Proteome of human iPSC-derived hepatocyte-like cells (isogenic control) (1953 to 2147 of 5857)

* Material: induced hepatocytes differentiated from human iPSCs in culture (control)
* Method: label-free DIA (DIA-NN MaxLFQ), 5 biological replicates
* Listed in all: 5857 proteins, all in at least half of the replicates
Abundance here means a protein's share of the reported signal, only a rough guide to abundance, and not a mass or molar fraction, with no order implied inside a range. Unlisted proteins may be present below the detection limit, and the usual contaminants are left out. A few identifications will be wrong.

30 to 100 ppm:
{"Gene": "ABCF1", "Protein": "ATP-binding cassette sub-family F member 1"}
{"Gene": "ACOX2", "Protein": "Peroxisomal acyl-coenzyme A oxidase 2"}
{"Gene": "ADRM1", "Protein": "Proteasomal ubiquitin receptor ADRM1"}
{"Gene": "AKAP13", "Protein": "A-kinase anchor protein 13"}
{"Gene": "AKAP6", "Protein": "A-kinase anchor protein 6"}
{"Gene": "AKAP9", "Protein": "A-kinase anchor protein 9"}
{"Gene": "ANXA1", "Protein": "Annexin A1"}
{"Gene": "AP3B1", "Protein": "AP-3 complex subunit beta-1"}
{"Gene": "APBA3", "Protein": "Amyloid-beta A4 precursor protein-binding family A member 3"}
{"Gene": "APRT", "Protein": "Adenine phosphoribosyltransferase"}
{"Gene": "ARMCX3", "Protein": "Armadillo repeat-containing X-linked protein 3"}
{"Gene": "ASRGL1", "Protein": "Isoaspartyl peptidase/L-asparaginase"}
{"Gene": "ASS1", "Protein": "Argininosuccinate synthase"}
{"Gene": "ATPAF1", "Protein": "ATP synthase mitochondrial F1 complex assembly factor 1"}
{"Gene": "BAIAP2L1", "Protein": "BAR/IMD domain-containing adapter protein 2-like 1"}
{"Gene": "BCR", "Protein": "Breakpoint cluster region protein"}
{"Gene": "BTF3", "Protein": "Transcription factor BTF3"}
{"Gene": "CASP6", "Protein": "Caspase-6"}
{"Gene": "CD276", "Protein": "CD276 antigen"}
{"Gene": "CD2AP", "Protein": "CD2-associated protein"}
{"Gene": "CDC42EP4", "Protein": "Cdc42 effector protein 4"}
{"Gene": "CDKN1C", "Protein": "Cyclin-dependent kinase inhibitor 1C"}
{"Gene": "CHCHD6", "Protein": "MICOS complex subunit MIC25"}
{"Gene": "CLCN7", "Protein": "H(+)/Cl(-) exchange transporter 7"}
{"Gene": "CLTB", "Protein": "Clathrin light chain B"}
{"Gene": "CLUH", "Protein": "Clustered mitochondria protein homolog"}
{"Gene": "COG2", "Protein": "Conserved oligomeric Golgi complex subunit 2"}
{"Gene": "COL4A5", "Protein": "Collagen alpha-5(IV) chain"}
{"Gene": "COX17", "Protein": "Cytochrome c oxidase copper chaperone"}
{"Gene": "COX7A2", "Protein": "Cytochrome c oxidase subunit 7A2, mitochondrial"}
{"Gene": "CPNE1", "Protein": "Copine-1"}
{"Gene": "CPQ", "Protein": "Carboxypeptidase Q"}
{"Gene": "CPSF1", "Protein": "Cleavage and polyadenylation specificity factor subunit 1"}
{"Gene": "CRTAP", "Protein": "Cartilage-associated protein"}
{"Gene": "CSNK2B", "Protein": "Casein kinase II subunit beta"}
{"Gene": "CUBN", "Protein": "Cubilin"}
{"Gene": "CXADR", "Protein": "Coxsackievirus and adenovirus receptor"}
{"Gene": "CYP4X1", "Protein": "Cytochrome P450 4X1"}
{"Gene": "DCP1A", "Protein": "mRNA-decapping enzyme 1A"}
{"Gene": "DDX39A", "Protein": "ATP-dependent RNA helicase DDX39A"}
{"Gene": "DFFA", "Protein": "DNA fragmentation factor subunit alpha"}
{"Gene": "DHRS7B", "Protein": "Dehydrogenase/reductase SDR family member 7B"}
{"Gene": "DNPH1", "Protein": "5-hydroxymethyl-dUMP N-hydrolase"}
{"Gene": "DPEP1", "Protein": "Dipeptidase 1"}
{"Gene": "DPY19L3", "Protein": "Protein C-mannosyl-transferase DPY19L3"}
{"Gene": "DRG1", "Protein": "Developmentally-regulated GTP-binding protein 1"}
{"Gene": "EARS2", "Protein": "Nondiscriminating glutamyl-tRNA synthetase EARS2, mitochondrial"}
{"Gene": "EDC3", "Protein": "Enhancer of mRNA-decapping protein 3"}
{"Gene": "ELMOD2", "Protein": "ELMO domain-containing protein 2"}
{"Gene": "ENDOD1", "Protein": "Endonuclease domain-containing 1 protein"}
{"Gene": "EPHX2", "Protein": "Bifunctional epoxide hydrolase 2"}
{"Gene": "ERLEC1", "Protein": "Endoplasmic reticulum lectin 1"}
{"Gene": "EXOC1", "Protein": "Exocyst complex component 1"}
{"Gene": "FADS2", "Protein": "Acyl-CoA 6-desaturase"}
{"Gene": "FAM98B", "Protein": "Protein FAM98B"}
{"Gene": "FARP1", "Protein": "FERM, ARHGEF and pleckstrin domain-containing protein 1"}
{"Gene": "FARSA", "Protein": "Phenylalanine--tRNA ligase alpha subunit"}
{"Gene": "FAT1", "Protein": "Protocadherin Fat 1"}
{"Gene": "FERMT2", "Protein": "Fermitin family homolog 2"}
{"Gene": "FGFR4", "Protein": "Fibroblast growth factor receptor 4"}
{"Gene": "FNBP1L", "Protein": "Formin-binding protein 1-like"}
{"Gene": "FUNDC2", "Protein": "FUN14 domain-containing protein 2"}
{"Gene": "GALNT12", "Protein": "Polypeptide N-acetylgalactosaminyltransferase 12"}
{"Gene": "GART", "Protein": "Trifunctional purine biosynthetic protein adenosine-3"}
{"Gene": "GLA", "Protein": "Alpha-galactosidase A"}
{"Gene": "GLYR1", "Protein": "Cytokine-like nuclear factor N-PAC"}
{"Gene": "GOT1", "Protein": "Aspartate aminotransferase, cytoplasmic"}
{"Gene": "GPRC5B", "Protein": "G-protein coupled receptor family C group 5 member B"}
{"Gene": "HK2", "Protein": "Hexokinase-2"}
{"Gene": "HPSE", "Protein": "Heparanase"}
{"Gene": "HSDL1", "Protein": "Inactive hydroxysteroid dehydrogenase-like protein 1"}
{"Gene": "HSPG2", "Protein": "Basement membrane-specific heparan sulfate proteoglycan core protein"}
{"Gene": "HSPH1", "Protein": "Heat shock protein 105 kDa"}
{"Gene": "HTATSF1", "Protein": "17S U2 SnRNP complex component HTATSF1"}
{"Gene": "ICAM1", "Protein": "Intercellular adhesion molecule 1"}
{"Gene": "IDE", "Protein": "Insulin-degrading enzyme"}
{"Gene": "IGFBP7", "Protein": "Insulin-like growth factor-binding protein 7"}
{"Gene": "ILK", "Protein": "Scaffold protein ILK"}
{"Gene": "IPO5", "Protein": "Importin-5"}
{"Gene": "IPO7", "Protein": "Importin-7"}
{"Gene": "ITGB6", "Protein": "Integrin beta-6"}
{"Gene": "ITSN1", "Protein": "Intersectin-1"}
{"Gene": "KIAA2013", "Protein": "Uncharacterized protein KIAA2013"}
{"Gene": "KLC1", "Protein": "Kinesin light chain 1"}
{"Gene": "LACTB", "Protein": "Serine beta-lactamase-like protein LACTB, mitochondrial"}
{"Gene": "LAMA5", "Protein": "Laminin subunit alpha-5"}
{"Gene": "LAMB2", "Protein": "Laminin subunit beta-2"}
{"Gene": "LCLAT1", "Protein": "Lysocardiolipin acyltransferase 1"}
{"Gene": "LMAN2L", "Protein": "VIP36-like protein"}
{"Gene": "LNPK", "Protein": "Endoplasmic reticulum junction formation protein lunapark"}
{"Gene": "LYPLA2", "Protein": "Acyl-protein thioesterase 2"}
{"Gene": "LYRM7", "Protein": "Complex III assembly factor LYRM7"}
{"Gene": "MAP1B", "Protein": "Microtubule-associated protein 1B"}
{"Gene": "MAT1A", "Protein": "S-adenosylmethionine synthase isoform type-1"}
{"Gene": "MBOAT7", "Protein": "Membrane-bound acylglycerophosphatidylinositol O-acyltransferase MBOAT7"}
{"Gene": "MCEE", "Protein": "Methylmalonyl-CoA epimerase, mitochondrial"}
{"Gene": "MCM5", "Protein": "DNA replication licensing factor MCM5"}
{"Gene": "MDK", "Protein": "Midkine"}
{"Gene": "MECR", "Protein": "Enoyl-[acyl-carrier-protein] reductase, mitochondrial"}
{"Gene": "METTL2B", "Protein": "tRNA N(3)-cytidine methyltransferase METTL2B"}
{"Gene": "MRPL23", "Protein": "Large ribosomal subunit protein uL23m"}
{"Gene": "MRPL28", "Protein": "Large ribosomal subunit protein bL28m"}
{"Gene": "MRPS18C", "Protein": "Small ribosomal subunit protein bS18m"}
{"Gene": "MRPS25", "Protein": "Small ribosomal subunit protein mS25"}
{"Gene": "MRPS35", "Protein": "Small ribosomal subunit protein mS35"}
{"Gene": "MSRB2", "Protein": "Methionine-R-sulfoxide reductase B2, mitochondrial"}
{"Gene": "NAT10", "Protein": "RNA cytidine acetyltransferase"}
{"Gene": "NBAS", "Protein": "NBAS subunit of NRZ tethering complex"}
{"Gene": "NCSTN", "Protein": "Nicastrin"}
{"Gene": "NDUFA12", "Protein": "NADH dehydrogenase [ubiquinone] 1 alpha subcomplex subunit 12"}
{"Gene": "NDUFAF1", "Protein": "Complex I intermediate-associated protein 30, mitochondrial"}
{"Gene": "NDUFS8", "Protein": "NADH dehydrogenase [ubiquinone] iron-sulfur protein 8, mitochondrial"}
{"Gene": "NENF", "Protein": "Neudesin"}
{"Gene": "NIBAN2", "Protein": "Protein Niban 2"}
{"Gene": "NOC2L", "Protein": "Nucleolar complex protein 2 homolog"}
{"Gene": "NSUN4", "Protein": "5-cytosine rRNA methyltransferase NSUN4"}
{"Gene": "NUMA1", "Protein": "Nuclear mitotic apparatus protein 1"}
{"Gene": "NUP153", "Protein": "Nuclear pore complex protein Nup153"}
{"Gene": "P2RX4", "Protein": "P2X purinoceptor 4"}
{"Gene": "PAK2", "Protein": "Serine/threonine-protein kinase PAK 2"}
{"Gene": "PCNA", "Protein": "Proliferating cell nuclear antigen"}
{"Gene": "PDE12", "Protein": "2',5'-phosphodiesterase 12"}
{"Gene": "PLAA", "Protein": "Phospholipase A-2-activating protein"}
{"Gene": "PLOD2", "Protein": "Procollagen-lysine,2-oxoglutarate 5-dioxygenase 2"}
{"Gene": "POLR2B", "Protein": "DNA-directed RNA polymerase II subunit RPB2"}
{"Gene": "PPP2R5A", "Protein": "Serine/threonine-protein phosphatase 2A 56 kDa regulatory subunit alpha isoform"}
{"Gene": "PPP2R5D", "Protein": "Serine/threonine-protein phosphatase 2A 56 kDa regulatory subunit delta isoform"}
{"Gene": "PPP6C", "Protein": "Serine/threonine-protein phosphatase 6 catalytic subunit"}
{"Gene": "PQBP1", "Protein": "Polyglutamine-binding protein 1"}
{"Gene": "PRORP", "Protein": "Mitochondrial ribonuclease P catalytic subunit"}
{"Gene": "PRPF31", "Protein": "U4/U6 small nuclear ribonucleoprotein Prp31"}
{"Gene": "PRPF6", "Protein": "Pre-mRNA-processing factor 6"}
{"Gene": "PRR14L", "Protein": "Protein PRR14L"}
{"Gene": "PRRC2C", "Protein": "Protein PRRC2C"}
{"Gene": "PSMD12", "Protein": "26S proteasome non-ATPase regulatory subunit 12"}
{"Gene": "PTK2", "Protein": "Focal adhesion kinase 1"}
{"Gene": "PTTG1IP", "Protein": "Pituitary tumor-transforming gene 1 protein-interacting protein"}
{"Gene": "PWP1", "Protein": "Periodic tryptophan protein 1 homolog"}
{"Gene": "RAB34", "Protein": "Ras-related protein Rab-34"}
{"Gene": "RAB3GAP1", "Protein": "Rab3 GTPase-activating protein catalytic subunit"}
{"Gene": "RAB8B", "Protein": "Ras-related protein Rab-8B"}
{"Gene": "RBM8A", "Protein": "RNA-binding protein 8A"}
{"Gene": "RBPMS", "Protein": "RNA-binding protein with multiple splicing"}
{"Gene": "RBPMS2", "Protein": "RNA-binding protein with multiple splicing 2"}
{"Gene": "RDH11", "Protein": "Retinol dehydrogenase 11"}
{"Gene": "RHOB", "Protein": "Rho-related GTP-binding protein RhoB"}
{"Gene": "RHOT1", "Protein": "Mitochondrial Rho GTPase 1"}
{"Gene": "RIC1", "Protein": "Guanine nucleotide exchange factor subunit RIC1"}
{"Gene": "RIOX1", "Protein": "Ribosomal oxygenase 1"}
{"Gene": "RPRD2", "Protein": "Regulation of nuclear pre-mRNA domain-containing protein 2"}
{"Gene": "RRP8", "Protein": "Ribosomal RNA-processing protein 8"}
{"Gene": "SAP18", "Protein": "Histone deacetylase complex subunit SAP18"}
{"Gene": "SART3", "Protein": "Spliceosome associated factor 3, U4/U6 recycling protein"}
{"Gene": "SF3A2", "Protein": "Splicing factor 3A subunit 2"}
{"Gene": "SFXN3", "Protein": "Sideroflexin-3"}
{"Gene": "SGPP1", "Protein": "Sphingosine-1-phosphate phosphatase 1"}
{"Gene": "SH3GLB1", "Protein": "Endophilin-B1"}
{"Gene": "SLC17A5", "Protein": "Sialin"}
{"Gene": "SLC1A3", "Protein": "Excitatory amino acid transporter 1"}
{"Gene": "SLC25A10", "Protein": "Mitochondrial dicarboxylate carrier"}
{"Gene": "SLC27A4", "Protein": "Long-chain fatty acid transport protein 4"}
{"Gene": "SLC30A1", "Protein": "Proton-coupled zinc antiporter SLC30A1"}
{"Gene": "SLC7A7", "Protein": "Y+L amino acid transporter 1"}
{"Gene": "SNAP29", "Protein": "Synaptosomal-associated protein 29"}
{"Gene": "SNRNP40", "Protein": "U5 small nuclear ribonucleoprotein 40 kDa protein"}
{"Gene": "SNX27", "Protein": "Sorting nexin-27"}
{"Gene": "SORD", "Protein": "Sorbitol dehydrogenase"}
{"Gene": "SOX15", "Protein": "Transcription factor SOX-15"}
{"Gene": "SPG7", "Protein": "Mitochondrial inner membrane m-AAA protease component paraplegin"}
{"Gene": "SQSTM1", "Protein": "Sequestosome-1"}
{"Gene": "STAT3", "Protein": "Signal transducer and activator of transcription 3"}
{"Gene": "STUB1", "Protein": "E3 ubiquitin-protein ligase CHIP"}
{"Gene": "SUPT5H", "Protein": "Transcription elongation factor SPT5"}
{"Gene": "TACC1", "Protein": "Transforming acidic coiled-coil-containing protein 1"}
{"Gene": "TBC1D23", "Protein": "TBC1 domain family member 23"}
{"Gene": "TFB1M", "Protein": "Dimethyladenosine transferase 1, mitochondrial"}
{"Gene": "TGOLN2", "Protein": "Trans-Golgi network integral membrane protein 2"}
{"Gene": "THBS1", "Protein": "Thrombospondin-1"}
{"Gene": "TIMM10B", "Protein": "Mitochondrial import inner membrane translocase subunit Tim10 B"}
{"Gene": "TLN2", "Protein": "Talin-2"}
{"Gene": "TPRN", "Protein": "Taperin"}
{"Gene": "TRAPPC3", "Protein": "Trafficking protein particle complex subunit 3"}
{"Gene": "TRIM33", "Protein": "E3 ubiquitin-protein ligase TRIM33"}
{"Gene": "TSPAN14", "Protein": "Tetraspanin-14"}
{"Gene": "UACA", "Protein": "Uveal autoantigen with coiled-coil domains and ankyrin repeats"}
{"Gene": "UBE2K", "Protein": "Ubiquitin-conjugating enzyme E2 K"}
{"Gene": "UBE2L3", "Protein": "Ubiquitin-conjugating enzyme E2 L3"}
{"Gene": "UGT3A2", "Protein": "UDP-glucuronosyltransferase 3A2"}
{"Gene": "USP39", "Protein": "Ubiquitin carboxyl-terminal hydrolase 39"}
{"Gene": "USP9X", "Protein": "Ubiquitin carboxyl-terminal hydrolase 9X"}
{"Gene": "WDR77", "Protein": "Methylosome protein WDR77"}
{"Gene": "YIPF3", "Protein": "Protein YIPF3"}
{"Gene": "YIPF4", "Protein": "Protein YIPF4"}
{"Gene": "ZNF185", "Protein": "Zinc finger protein 185"}
{"Gene": "ZNF516", "Protein": "Zinc finger protein 516"}